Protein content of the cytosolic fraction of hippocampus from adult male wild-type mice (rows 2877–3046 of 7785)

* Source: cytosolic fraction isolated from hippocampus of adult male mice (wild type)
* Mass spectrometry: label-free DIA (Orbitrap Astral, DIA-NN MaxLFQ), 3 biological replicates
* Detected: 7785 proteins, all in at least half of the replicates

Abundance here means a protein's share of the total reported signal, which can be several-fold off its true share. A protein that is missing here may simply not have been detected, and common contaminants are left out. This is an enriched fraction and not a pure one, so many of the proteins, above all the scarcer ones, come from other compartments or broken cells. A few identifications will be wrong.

gene	protein	amount (ppm)	known_location
Btbd8	BTB/POZ domain-containing protein 8	20	cell projection and axon
Syt3	Synaptotagmin-3	20	cell membrane and cytoplasmic vesicle
Commd4	COMM domain-containing protein 4	20	cytoplasm and nucleus
Dlgap3	Disks large-associated protein 3	20	cell membrane and postsynaptic density
Wdr11	WD repeat-containing protein 11	20	cytoplasm and cytoskeleton
Glmn	Glomulin	20	
Ptprs	Receptor-type tyrosine-protein phosphatase S	20	cell membrane and cell projection
Chd4	Chromodomain-helicase-DNA-binding protein 4	20	nucleus and cytoplasm
Slc2a13	Proton myo-inositol cotransporter	20	cell membrane
Pgrmc2	Membrane-associated progesterone receptor component 2	20	membrane and nucleus
Hddc2	5'-deoxynucleotidase HDDC2	20	
Aaas	Aladin	20	nucleus and nuclear pore complex
Ccz1	Vacuolar fusion protein CCZ1 homolog	20	lysosome
Gid8	Glucose-induced degradation protein 8 homolog	20	cytoplasm and nucleus
Trappc14	Trafficking protein particle complex subunit 14	20	cytoplasm and cytoskeleton
Calcoco1	Calcium-binding and coiled-coil domain-containing protein 1	20	cytoplasm and nucleus
Ccdc177	Coiled-coil domain-containing protein 177	20	
Ppil1	Peptidyl-prolyl cis-trans isomerase-like 1	20	nucleus
Gab2	GRB2-associated-binding protein 2	20	cytoplasm and cell membrane
Fmr1	Fragile X messenger ribonucleoprotein 1	20	cytoplasm and cytoplasmic ribonucleoprotein granule
Magi2	Membrane-associated guanylate kinase, WW and PDZ domain-containing protein 2	20	cytoplasm and late endosome
Rbck1	RanBP-type and C3HC4-type zinc finger-containing protein 1	20	
Smap	Small acidic protein	20	
Timm44	Mitochondrial import inner membrane translocase subunit TIM44	20	mitochondrion
Fsd1l	FSD1-like protein	20	
Taok1	Serine/threonine-protein kinase TAO1	20	cytoplasm
Fhip2a	FHF complex subunit HOOK interacting protein 2A	20	
Rpl37	Large ribosomal subunit protein eL37	20	cytoplasm
Memo1	Protein MEMO1	20	
Coro2a	Coronin-2A	20	
Osbp2	Oxysterol-binding protein 2	20	membrane and cytoplasmic vesicle
Prkab2	5'-AMP-activated protein kinase subunit beta-2	19	
Ttc4	Tetratricopeptide repeat protein 4	19	nucleus and nucleoplasm
Arfip1	Arfaptin-1	19	Golgi
Fbxl15	F-box/LRR-repeat protein 15	19	cytoplasm
Lynx1	Ly-6/neurotoxin-like protein 1	19	cell membrane and cell projection
Rufy1	RUN and FYVE domain-containing protein 1	19	early endosome membrane
Gdpd1	Lysophospholipase D GDPD1	19	cytoplasm and membrane
Uggt1	UDP-glucose:glycoprotein glucosyltransferase 1	19	endoplasmic reticulum
Rgs10	Regulator of G-protein signaling 10	19	cytoplasm and cytosol
Arhgap5	Rho GTPase-activating protein 5	19	cytoplasm and cell membrane
Commd2	COMM domain-containing protein 2	19	cytoplasm
Nucks1	Nuclear ubiquitous casein and cyclin-dependent kinase substrate 1	19	nucleus and chromosome
Tango2	Transport and Golgi organization 2 homolog	19	cytoplasm and mitochondrion
Rbm3	RNA-binding protein 3	19	nucleus and cytoplasm
Rtkn	Rhotekin	19	
Adar	Double-stranded RNA-specific adenosine deaminase	19	cytoplasm and nucleus
Evi5l		19	
Cfap36	Cilia- and flagella-associated protein 36	19	nucleus and cytoplasm
Uprt	Uracil phosphoribosyltransferase homolog	19	cytoplasm and nucleus
Bcl2l1	Bcl-2-like protein 1	19	mitochondrion and nucleus
Sltm	SAFB-like transcription modulator	19	nucleus
Rras2	Ras-related protein R-Ras2	19	cell membrane and Golgi
Rbfox1	RNA binding protein fox-1 homolog 1	19	nucleus and cytoplasm
Extl2	Exostosin-like 2	19	endoplasmic reticulum
Pip4p1	Type 1 phosphatidylinositol 4,5-bisphosphate 4-phosphatase	19	late endosome membrane and lysosome
Becn1	Beclin-1	19	cytoplasm and Golgi
Rbsn	Rabenosyn-5	19	cell membrane and early endosome membrane
Ankrd29		19	
Prkag1	5'-AMP-activated protein kinase subunit gamma-1	19	
Edc3	Enhancer of mRNA-decapping protein 3	19	cytoplasm and p-body
Myo1d	Unconventional myosin-Id	19	cytoplasm and perikaryon
Katnal1	Katanin p60 ATPase-containing subunit A-like 1	19	cytoplasm and cytoskeleton
Cdkn2aip	CDKN2A-interacting protein	19	nucleus and nucleoplasm
Mef2a	Myocyte-specific enhancer factor 2A	19	nucleus
Commd5	COMM domain-containing protein 5	19	nucleus and cytoplasm
Dnajb11	DnaJ homolog subfamily B member 11	19	endoplasmic reticulum
Hadh	Hydroxyacyl-coenzyme A dehydrogenase, mitochondrial	19	mitochondrion and nucleus
Scrg1	Scrapie-responsive protein 1	19	secreted
Asap2	Arf-GAP with SH3 domain, ANK repeat and PH domain-containing protein 2	19	cytoplasm and Golgi
Rcn2	Reticulocalbin-2	19	endoplasmic reticulum
Ptrhd1	Putative peptidyl-tRNA hydrolase PTRHD1	19	
Chrm1	Muscarinic acetylcholine receptor M1	19	cell membrane and postsynaptic cell membrane
Apbb1	Amyloid beta precursor protein binding family B member 1	19	cell membrane and cytoplasm
Osbpl10	Oxysterol-binding protein-related protein 10	19	cytoplasm and cytoskeleton
Kcnd2	A-type voltage-gated potassium channel KCND2	19	cell membrane and cell projection
Cp	Ceruloplasmin	19	secreted
Ablim1	Actin-binding LIM protein 1	19	cytoplasm and cytoskeleton
Fam234b	Protein FAM234B	19	membrane and Golgi
Zfyve19	Abscission/NoCut checkpoint regulator	19	cytoplasm and cytoskeleton
Vps33b	Vacuolar protein sorting-associated protein 33B	19	late endosome membrane and lysosome
Fat1		19	
Spry4	Protein sprouty homolog 4	19	cytoplasm and cell projection
Pag1	Phosphoprotein associated with glycosphingolipid-enriched microdomains 1	19	cell membrane
Ssrp1	FACT complex subunit SSRP1	19	nucleus and chromosome
Lman2	Vesicular integral-membrane protein VIP36	19	Golgi
Msi2	RNA-binding protein Musashi homolog 2	19	cytoplasm
Rbm25	RNA-binding protein 25	19	nucleus and cytoplasm
Rwdd1	RWD domain-containing protein 1	19	
Pfdn1	Prefoldin subunit 1	19	
Sf3a2	Splicing factor 3A subunit 2	19	nucleus
Smpd3	Sphingomyelin phosphodiesterase 3	19	Golgi and cell membrane
Ehbp1	EH domain-binding protein 1	19	cytoplasm and membrane
Ca4	Carbonic anhydrase 4	19	cell membrane
Ubr3	E3 ubiquitin-protein ligase UBR3	19	membrane
Pkp2	Plakophilin-2	19	nucleus and cell junction
Gabrg2	Gamma-aminobutyric acid receptor subunit gamma-2	19	postsynaptic cell membrane and cell membrane
Sec61a2	Protein transport protein Sec61 subunit alpha isoform 2	19	endoplasmic reticulum
Rexo2	Oligoribonuclease, mitochondrial	19	mitochondrion and cytoplasm
Arsa	Arylsulfatase A	19	endoplasmic reticulum and lysosome
Pja2	E3 ubiquitin-protein ligase Praja-2	19	cytoplasm and cell membrane
Luzp1	Leucine zipper protein 1	19	cytoplasm and cytoskeleton
Rab9b	Ras-related protein Rab-9B	19	cell membrane and cytoplasmic vesicle
Srrm2	Serine/arginine repetitive matrix protein 2	19	nucleus
Cdk17	Cyclin-dependent kinase 17	19	
Kcnj13	Inward rectifier potassium channel 13	19	membrane and cell membrane
Cmtm4	CKLF-like MARVEL transmembrane domain-containing protein 4	18	membrane
Supt6h	Transcription elongation factor SPT6	18	nucleus
Eml1	Echinoderm microtubule-associated protein-like 1	18	cytoplasm and perinuclear region
Hip1	Huntingtin-interacting protein 1	18	cytoplasm and nucleus
Wdr41	WD repeat-containing protein 41	18	cytoplasm
Birc2	Baculoviral IAP repeat-containing protein 2	18	cytoplasm and nucleus
Sema7a	Semaphorin-7A	18	cell membrane
Myo1b	Unconventional myosin-Ib	18	
Fyn	Tyrosine-protein kinase Fyn	18	cytoplasm and nucleus
Nufip2	FMR1-interacting protein NUFIP2	18	nucleus and cytoplasm
Snap29	Synaptosomal-associated protein 29	18	cytoplasm and Golgi
Trmt1	tRNA (guanine(26)-N(2))-dimethyltransferase	18	mitochondrion and nucleus
Trim46	Tripartite motif-containing protein 46	18	cell projection and axon
Atat1	Alpha-tubulin N-acetyltransferase 1	18	cytoplasm and membrane
Chmp4b	Charged multivesicular body protein 4b	18	cytoplasm and cytosol
Ptpn6	Tyrosine-protein phosphatase non-receptor type 6	18	cytoplasm and nucleus
Dlgap2	Disks large-associated protein 2	18	cell membrane and postsynaptic density
Cyb5r1	NADH-cytochrome b5 reductase 1	18	membrane
Cmtm5	CKLF-like MARVEL transmembrane domain-containing protein 5	18	membrane
Ube2r2	Ubiquitin-conjugating enzyme E2 R2	18	
Gde1	Glycerophosphodiester phosphodiesterase 1	18	cell membrane and cytoplasmic vesicle membrane
Smarcb1	SWI/SNF-related matrix-associated actin-dependent regulator of chromatin subfamily B member 1	18	nucleus
Dnajb4	DnaJ homolog subfamily B member 4	18	cytoplasm and cell membrane
Gabbr2	Gamma-aminobutyric acid type B receptor subunit 2	18	cell membrane and postsynaptic cell membrane
Gcc1	GRIP and coiled-coil domain-containing protein 1	18	cytoplasm and Golgi
Itgav	Integrin alpha-V	18	cell membrane and cell junction
Lrpap1	Alpha-2-macroglobulin receptor-associated protein	18	rough endoplasmic reticulum lumen and endoplasmic reticulum
Dpcd	Protein DPCD	18	
Gc	Vitamin D-binding protein	18	secreted
Spire1	Protein spire homolog 1	18	cytoplasm and cytoskeleton
Golt1b	Vesicle transport protein GOT1B	18	Golgi
Trim44	Tripartite motif-containing protein 44	18	
Ranbp9	Ran-binding protein 9	18	cytoplasm and cell membrane
Ttc9	Tetratricopeptide repeat protein 9A	18	
Ptpra	Receptor-type tyrosine-protein phosphatase alpha	18	cell membrane and cell junction
Ncstn	Nicastrin	18	membrane and cytoplasmic vesicle membrane
Cdkl5	Cyclin-dependent kinase-like 5	18	nucleus and cytoplasm
Arhgap26	Rho GTPase-activating protein 26	18	cell junction and focal adhesion
Pde4b		18	
Vps26c	Vacuolar protein sorting-associated protein 26C	18	endosome
Naa20	N-alpha-acetyltransferase 20	18	cytoplasm and nucleus
Cntnap2	Contactin-associated protein-like 2	18	membrane and cell projection
Prex1	Phosphatidylinositol 3,4,5-trisphosphate-dependent Rac exchanger 1 protein	18	cytoplasm and cytosol
Pik3r1	Phosphatidylinositol 3-kinase regulatory subunit alpha	18	
Abcf3	ATP-binding cassette sub-family F member 3	18	
Ston2	Stonin-2	18	cytoplasm and membrane
Ndufb2	NADH dehydrogenase [ubiquinone] 1 beta subcomplex subunit 2, mitochondrial	18	mitochondrion
Nudt14	Uridine diphosphate glucose pyrophosphatase NUDT14	18	cytoplasm
Cyp46a1	Cholesterol 24-hydroxylase	18	endoplasmic reticulum and microsome membrane
Naa35	N-alpha-acetyltransferase 35, NatC auxiliary subunit	18	cytoplasm
Rtf1	RNA polymerase-associated protein RTF1 homolog	18	nucleus and nucleoplasm
Gatad2b	Transcriptional repressor p66-beta	18	nucleus and chromosome
Paox	Peroxisomal N(1)-acetyl-spermine/spermidine oxidase	18	peroxisome and cytoplasm
Rab15	Ras-related protein Rab-15	18	cell membrane
Phkg1	Phosphorylase b kinase gamma catalytic chain, skeletal muscle/heart isoform	18	
Hspa14	Heat shock 70 kDa protein 14	18	cytoplasm and cytosol
Nudt12	NAD-capped RNA hydrolase NUDT12	18	cytoplasm and peroxisome
Ube2g1	Ubiquitin-conjugating enzyme E2 G1	18	
Klhl5		18	
Znf622	Cytoplasmic 60S subunit biogenesis factor ZNF622	18	cytoplasm and nucleus
Ncbp1	Nuclear cap-binding protein subunit 1	18	nucleus and cytoplasm
Ankrd13d	Ankyrin repeat domain-containing protein 13D	18	cell membrane and late endosome
Smg8	Nonsense-mediated mRNA decay factor SMG8	18	
Sccpdh	Saccharopine dehydrogenase-like oxidoreductase	18	